== Patatin-like protein 2 (PLP2) in Oryza sativa ==

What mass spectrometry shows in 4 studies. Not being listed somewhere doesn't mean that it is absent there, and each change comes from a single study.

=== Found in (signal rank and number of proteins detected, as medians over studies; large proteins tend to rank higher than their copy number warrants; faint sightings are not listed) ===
  leaf — #1400 of 5400 (2 studies, 1000 to 1800)
  seedling — #1300 of 4200 (1 study)
  shoot (Oryza sativa with Rhizoctonia solani) — #2400 of 4300 (1 study)
  shoot — #2500 of 4300 (1 study)